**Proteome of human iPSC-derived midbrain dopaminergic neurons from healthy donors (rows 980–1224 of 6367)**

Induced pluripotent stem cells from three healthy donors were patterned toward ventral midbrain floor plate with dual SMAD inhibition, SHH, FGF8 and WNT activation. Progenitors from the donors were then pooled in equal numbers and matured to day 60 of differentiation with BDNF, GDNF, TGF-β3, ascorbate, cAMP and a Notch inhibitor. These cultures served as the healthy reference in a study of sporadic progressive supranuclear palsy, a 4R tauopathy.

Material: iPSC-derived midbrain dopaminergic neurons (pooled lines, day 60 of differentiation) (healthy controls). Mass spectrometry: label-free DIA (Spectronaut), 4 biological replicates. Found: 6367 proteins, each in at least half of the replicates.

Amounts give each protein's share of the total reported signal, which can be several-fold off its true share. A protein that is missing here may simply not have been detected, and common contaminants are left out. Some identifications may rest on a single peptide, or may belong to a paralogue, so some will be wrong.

FARSA (Phenylalanine--tRNA ligase alpha subunit): 0.02%; SERPINB9 (Serpin B9): 0.02%; ME2 (NAD-dependent malic enzyme, mitochondrial): 0.02%; GNAI3 (Guanine nucleotide-binding protein G(i) subunit alpha-3): 0.02%; SNRPD2 (Small nuclear ribonucleoprotein Sm D2): 0.02%; TTYH3 (Protein tweety homolog 3): 0.02%; TMED4 (Transmembrane emp24 domain-containing protein 4): 0.02%; SCCPDH (Saccharopine dehydrogenase-like oxidoreductase): 0.02%; MXRA7 (Matrix-remodeling-associated protein 7): 0.02%.
AP1M1 (AP-1 complex subunit mu-1): 0.02%; ATP2A2 (Sarcoplasmic/endoplasmic reticulum calcium ATPase 2): 0.02%; RARS1 (Arginine--tRNA ligase, cytoplasmic): 0.02%; ATP6V1G1 (V-type proton ATPase subunit G 1): 0.02%; DNM1L (Dynamin-1-like protein): 0.02%; ATP6V0C (V-type proton ATPase 16 kDa proteolipid subunit c): 0.02%; DCLK2 (Serine/threonine-protein kinase DCLK2): 0.02%; EIF4A3 (Eukaryotic initiation factor 4A-III): 0.02%; PREPL (Prolyl endopeptidase-like): 0.02%.
CRYZ (Quinone oxidoreductase): 0.02%; GRB2 (Growth factor receptor-bound protein 2): 0.02%; UBA2 (SUMO-activating enzyme subunit 2): 0.02%; COL11A1 (Collagen alpha-1(XI) chain): 0.02%; NAGA (Alpha-N-acetylgalactosaminidase): 0.02%; PABPC1 (Polyadenylate-binding protein 1): 0.02%; BOLA2 (BolA-like protein 2): 0.02%; SEC13 (Protein SEC13 homolog): 0.02%; PSMD2 (26S proteasome non-ATPase regulatory subunit 2): 0.02%.
LIN7C (Protein lin-7 homolog C): 0.02%; EPRS1 (Bifunctional glutamate/proline--tRNA ligase): 0.019%; IFT20 (Intraflagellar transport protein 20 homolog): 0.019%; HDGFL3 (Hepatoma-derived growth factor-related protein 3): 0.019%; COX7A2 (Cytochrome c oxidase subunit 7A2, mitochondrial): 0.019%; ATP8A1 (Phospholipid-transporting ATPase IA): 0.019%; GSR (Glutathione reductase, mitochondrial): 0.019%; PYGB (Glycogen phosphorylase, brain form): 0.019%; SNX3 (Sorting nexin-3): 0.019%.
YAP1 (Transcriptional coactivator YAP1): 0.019%; TMEM11 (Transmembrane protein 11, mitochondrial): 0.019%; TUBB8 (Tubulin beta-8 chain): 0.019%; GNAI1 (Guanine nucleotide-binding protein G(i) subunit alpha-1): 0.019%; CRABP2 (Cellular retinoic acid-binding protein 2): 0.019%; GET3 (ATPase GET3): 0.019%; TRIO (Triple functional domain protein): 0.019%; S100A10 (Protein S100-A10): 0.019%; FARSB (Phenylalanine--tRNA ligase beta subunit): 0.019%.
YBX1 (Y-box-binding protein 1): 0.019%; SLC25A22 (Mitochondrial glutamate carrier 1): 0.019%; GNA11 (Guanine nucleotide-binding protein subunit alpha-11): 0.019%; BLTP3A (Bridge-like lipid transfer protein family member 3A): 0.019%; RALA (Ras-related protein Ral-A): 0.019%; ARFRP1 (ADP-ribosylation factor-related protein 1): 0.019%; ETF1 (Eukaryotic peptide chain release factor subunit 1): 0.019%; ARPC5L (Actin-related protein 2/3 complex subunit 5-like protein): 0.019%; ELAVL1 (ELAV-like protein 1): 0.019%.
APRT (Adenine phosphoribosyltransferase): 0.019%; NECAP1 (Adaptin ear-binding coat-associated protein 1): 0.019%; VAPA (Vesicle-associated membrane protein-associated protein A): 0.019%; CADPS (Calcium-dependent secretion activator 1): 0.019%; SUGT1 (Protein SGT1 homolog): 0.019%; TMOD2 (Tropomodulin-2): 0.019%; SNRPD1 (Small nuclear ribonucleoprotein Sm D1): 0.019%; PPP1R7 (Protein phosphatase 1 regulatory subunit 7): 0.019%; PSMC6 (26S proteasome regulatory subunit 10B): 0.019%.
NDUFB10 (NADH dehydrogenase [ubiquinone] 1 beta subcomplex subunit 10): 0.019%; SF3B3 (Splicing factor 3B subunit 3): 0.019%; PTPRN (Receptor-type tyrosine-protein phosphatase-like N): 0.019%; FUCA2 (Plasma alpha-L-fucosidase): 0.019%; RAP1GAP2 (Rap1 GTPase-activating protein 2): 0.019%; BLVRA (Biliverdin reductase A): 0.019%; MLEC (Malectin): 0.019%; VARS1 (Valine--tRNA ligase): 0.019%; OGDH (2-oxoglutarate dehydrogenase complex component E1): 0.019%.
ATP6V1C1 (V-type proton ATPase subunit C 1): 0.019%; GPX1 (Glutathione peroxidase 1): 0.019%; GNPDA2 (Glucosamine-6-phosphate deaminase 2): 0.019%; PPP1R14B (Protein phosphatase 1 regulatory subunit 14B): 0.019%; GPX7 (Glutathione peroxidase 7): 0.018%; MCAM (Cell surface glycoprotein MUC18): 0.018%; TXNRD1 (Thioredoxin reductase 1, cytoplasmic): 0.018%; CORO1A (Coronin-1A): 0.018%; DPP7 (Dipeptidyl peptidase 2): 0.018%.
CRKL (Crk-like protein): 0.018%; XPO1 (Exportin-1): 0.018%; CLTCL1 (Clathrin heavy chain 2): 0.018%; MRPL12 (Large ribosomal subunit protein bL12m): 0.018%; P3H1 (Prolyl 3-hydroxylase 1): 0.018%; CSNK2B (Casein kinase II subunit beta): 0.018%; ATIC (Bifunctional purine biosynthesis protein ATIC): 0.018%; ARPP19 (cAMP-regulated phosphoprotein 19): 0.018%; LARS1 (Leucine--tRNA ligase, cytoplasmic): 0.018%.
TUBAL3 (Tubulin alpha chain-like 3): 0.018%; EML4 (Echinoderm microtubule-associated protein-like 4): 0.018%; PLIN3 (Perilipin-3): 0.018%; LAMTOR5 (Ragulator complex protein LAMTOR5): 0.018%; RAB5C (Ras-related protein Rab-5C): 0.018%; RPS17 (Small ribosomal subunit protein eS17): 0.018%; ALDH1L2 (Mitochondrial 10-formyltetrahydrofolate dehydrogenase): 0.018%; EIF4B (Eukaryotic translation initiation factor 4B): 0.018%; TRA2B (Transformer-2 protein homolog beta): 0.018%.
APOO (MICOS complex subunit MIC26): 0.018%; PPME1 (Protein phosphatase methylesterase 1): 0.018%; DIABLO (Diablo IAP-binding mitochondrial protein): 0.018%; TSPAN3 (Tetraspanin-3): 0.018%; NCALD (Neurocalcin-delta): 0.018%; CD63 (CD63 antigen): 0.018%; LRRC47 (Leucine-rich repeat-containing protein 47): 0.018%; HTRA1 (Serine protease HTRA1): 0.018%; NDUFS1 (NADH-ubiquinone oxidoreductase 75 kDa subunit, mitochondrial): 0.018%.
LANCL1 (Glutathione S-transferase LANCL1): 0.018%; RPRD1B (Regulation of nuclear pre-mRNA domain-containing protein 1B): 0.018%; TARS1 (Threonine--tRNA ligase 1, cytoplasmic): 0.018%; DBNL (Drebrin-like protein): 0.018%; UBFD1 (Ubiquitin domain-containing protein UBFD1): 0.018%; PACSIN2 (Protein kinase C and casein kinase substrate in neurons protein 2): 0.018%; FTL (Ferritin light chain): 0.018%; PRDM7 (Histone-lysine N-methyltransferase PRDM7): 0.018%; LAMTOR2 (Ragulator complex protein LAMTOR2): 0.018%.
MESD (LRP chaperone MESD): 0.018%; RHEB (GTP-binding protein Rheb): 0.018%; SERPINE2 (Glia-derived nexin): 0.018%; USO1 (General vesicular transport factor p115): 0.018%; ZYX (Zyxin): 0.018%; RDH11 (Retinol dehydrogenase 11): 0.018%; POLD1 (DNA polymerase delta catalytic subunit): 0.018%; NDUFAB1 (Acyl carrier protein, mitochondrial): 0.018%; LGALS3 (Galectin-3): 0.018%.
ACTN2 (Alpha-actinin-2): 0.018%; DAD1 (Dolichyl-diphosphooligosaccharide--protein glycosyltransferase subunit DAD1): 0.017%; SNX2 (Sorting nexin-2): 0.017%; CHL1 (Neural cell adhesion molecule L1-like protein): 0.017%; OSTC (Oligosaccharyltransferase complex subunit OSTC): 0.017%; BCAM (Basal cell adhesion molecule): 0.017%; VAPB (Vesicle-associated membrane protein-associated protein B/C): 0.017%; PSPC1 (Paraspeckle component 1): 0.017%; COPE (Coatomer subunit epsilon): 0.017%.
DDX39B (Spliceosome RNA helicase DDX39B): 0.017%; TMEM109 (Voltage-gated monoatomic cation channel TMEM109): 0.017%; ARPC1B (Actin-related protein 2/3 complex subunit 1B): 0.017%; SLC7A5 (Large neutral amino acids transporter small subunit 1): 0.017%; STOM (Stomatin): 0.017%; SEC61A1 (Protein transport protein Sec61 subunit alpha isoform 1): 0.017%; TMA7B/TMA7 (Translation machinery-associated protein 7B): 0.017%; NTS (Neurotensin/neuromedin N): 0.017%; PAIP1 (Polyadenylate-binding protein-interacting protein 1): 0.017%.
HIBADH (3-hydroxyisobutyrate dehydrogenase, mitochondrial): 0.017%; GFPT1 (Glutamine--fructose-6-phosphate aminotransferase [isomerizing] 1): 0.017%; ACBD3 (Golgi resident protein GCP60): 0.017%; LSM3 (U6 snRNA-associated Sm-like protein LSm3): 0.017%; ACADM (Medium-chain specific acyl-CoA dehydrogenase, mitochondrial): 0.017%; HAPLN1 (Hyaluronan and proteoglycan link protein 1): 0.017%; SKIC8 (Superkiller complex protein 8): 0.017%; SRSF2 (Serine/arginine-rich splicing factor 2): 0.017%; NAMPT (Nicotinamide phosphoribosyltransferase): 0.017%.
HMGB1 (High mobility group protein B1): 0.017%; NSFL1C (NSFL1 cofactor p47): 0.017%; LYPLA2 (Acyl-protein thioesterase 2): 0.017%; GPX8 (Probable glutathione peroxidase 8): 0.017%; KIDINS220 (Kinase D-interacting substrate of 220 kDa): 0.017%; PPP1CA (Serine/threonine-protein phosphatase PP1-alpha catalytic subunit): 0.017%; ARF6 (ADP-ribosylation factor 6): 0.017%; EMD (Emerin): 0.017%; LAMTOR3 (Ragulator complex protein LAMTOR3): 0.017%.
PITHD1 (PITH domain-containing protein 1): 0.017%; CPVL (Probable serine carboxypeptidase CPVL): 0.017%; ITFG1 (T-cell immunomodulatory protein): 0.017%; STX1A (Syntaxin-1A): 0.017%; SCP2 (Sterol carrier protein 2): 0.017%; VDAC3 (Non-selective voltage-gated ion channel VDAC3): 0.017%; DYNLRB1 (Dynein light chain roadblock-type 1): 0.017%; CZIB (CXXC motif containing zinc binding protein): 0.017%; NLN (Neurolysin, mitochondrial): 0.017%.
LTA4H (Leukotriene A-4 hydrolase): 0.017%; RO60 (RNA-binding protein RO60): 0.017%; POSTN (Periostin): 0.017%; FBXO2 (F-box only protein 2): 0.017%; TRAPPC3 (Trafficking protein particle complex subunit 3): 0.017%; EIF5A (Eukaryotic translation initiation factor 5A-1): 0.017%; EIF5 (Eukaryotic translation initiation factor 5): 0.017%; DDX42 (ATP-dependent RNA helicase DDX42): 0.016%; FHL1 (Four and a half LIM domains protein 1): 0.016%.
EMP3 (Epithelial membrane protein 3): 0.016%; CFL2 (Cofilin-2): 0.016%; FAM114A1 (Protein NOXP20): 0.016%; HSD17B4 (Peroxisomal multifunctional enzyme type 2): 0.016%; GPRIN1 (G protein-regulated inducer of neurite outgrowth 1): 0.016%; UQCRH (Cytochrome b-c1 complex subunit 6, mitochondrial): 0.016%; PHYHIPL (Phytanoyl-CoA hydroxylase-interacting protein-like): 0.016%; ATP2B4 (Plasma membrane calcium-transporting ATPase 4): 0.016%; AMPH (Amphiphysin): 0.016%.
CYFIP2 (Cytoplasmic FMR1-interacting protein 2): 0.016%; HNRNPUL1 (Heterogeneous nuclear ribonucleoprotein U-like protein 1): 0.016%; MACROD1 (ADP-ribose glycohydrolase MACROD1): 0.016%; NDUFS3 (NADH dehydrogenase [ubiquinone] iron-sulfur protein 3, mitochondrial): 0.016%; NDRG1 (Protein NDRG1): 0.016%; KIF2A (Kinesin-like protein KIF2A): 0.016%; TMEM43 (Transmembrane protein 43): 0.016%; PDCD6IP (Programmed cell death 6-interacting protein): 0.016%; PTBP2 (Polypyrimidine tract-binding protein 2): 0.016%.
PDCD6 (Programmed cell death protein 6): 0.016%; SYT4 (Synaptotagmin-4): 0.016%; SARNP (SAP domain-containing ribonucleoprotein): 0.016%; PTGES (Prostaglandin E synthase): 0.016%; FBN1 (Fibrillin-1): 0.016%; PEPD (Xaa-Pro dipeptidase): 0.016%; HGS (Hepatocyte growth factor-regulated tyrosine kinase substrate): 0.016%; RBM8A (RNA-binding protein 8A): 0.016%; PUF60 (Poly(U)-binding-splicing factor PUF60): 0.016%.
PDK3 ([Pyruvate dehydrogenase (acetyl-transferring)] kinase isozyme 3, mitochondrial): 0.016%; CDS2 (Phosphatidate cytidylyltransferase 2): 0.016%; VPS45 (Vacuolar protein sorting-associated protein 45): 0.016%; GSPT1 (Eukaryotic peptide chain release factor GTP-binding subunit ERF3A): 0.016%; ABRACL (Costars family protein ABRACL): 0.016%; BCAT1 (Branched-chain-amino-acid aminotransferase, cytosolic): 0.016%; TIMM13 (Mitochondrial import inner membrane translocase subunit Tim13): 0.016%; FARP1 (FERM, ARHGEF and pleckstrin domain-containing protein 1): 0.016%; NRCAM (Neuronal cell adhesion molecule): 0.016%.
HMGB3 (High mobility group protein B3): 0.016%; RPL23A (Large ribosomal subunit protein uL23): 0.016%; MCTS1 (Malignant T-cell-amplified sequence 1): 0.016%; IMMT (MICOS complex subunit MIC60): 0.016%; COX6B1 (Cytochrome c oxidase subunit 6B1): 0.016%; DCTN4 (Dynactin subunit 4): 0.016%; MVP (Major vault protein): 0.016%; CASK (Peripheral plasma membrane protein CASK): 0.016%; DENR (Density-regulated protein): 0.016%.
ALDH6A1 (Methylmalonate-semialdehyde/malonate-semialdehyde dehydrogenase [acylating], mitochondrial): 0.016%; ATXN10 (Ataxin-10): 0.016%; IPO7 (Importin-7): 0.016%; PFKM (ATP-dependent 6-phosphofructokinase, muscle type): 0.016%; TUBA4A (Tubulin alpha-4A chain): 0.016%; CISD1 (CDGSH iron-sulfur domain-containing protein 1): 0.016%; CERS6 (Ceramide synthase 6): 0.016%; MANBA (Beta-mannosidase): 0.016%; MRC2 (C-type mannose receptor 2): 0.016%.
PABPN1 (Polyadenylate-binding protein 2): 0.016%; UBA3 (NEDD8-activating enzyme E1 catalytic subunit): 0.016%; MTHFD1 (C-1-tetrahydrofolate synthase, cytoplasmic): 0.016%; RPS23 (Small ribosomal subunit protein uS12): 0.015%; LYPD1 (Ly6/PLAUR domain-containing protein 1): 0.015%; NDUFA5 (NADH dehydrogenase [ubiquinone] 1 alpha subcomplex subunit 5): 0.015%; SDHA (Succinate dehydrogenase [ubiquinone] flavoprotein subunit, mitochondrial): 0.015%; CAB39 (Calcium-binding protein 39): 0.015%; RPS27 (Small ribosomal subunit protein eS27): 0.015%.
CD276 (CD276 antigen): 0.015%; TLN2 (Talin-2): 0.015%.